JEQ12_019476 (14-3-3 domain-containing protein), Ovis aries

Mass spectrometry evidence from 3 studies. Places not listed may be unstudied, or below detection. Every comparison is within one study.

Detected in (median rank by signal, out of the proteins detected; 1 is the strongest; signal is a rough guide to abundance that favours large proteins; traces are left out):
sperm; rank 74 of 580 (1 study)
liver; rank 580 of 4800 (1 study)

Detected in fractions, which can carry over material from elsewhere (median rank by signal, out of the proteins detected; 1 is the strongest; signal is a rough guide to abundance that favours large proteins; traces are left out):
amniotic epithelial cells, culture medium; rank 92 of 2400 (1 study)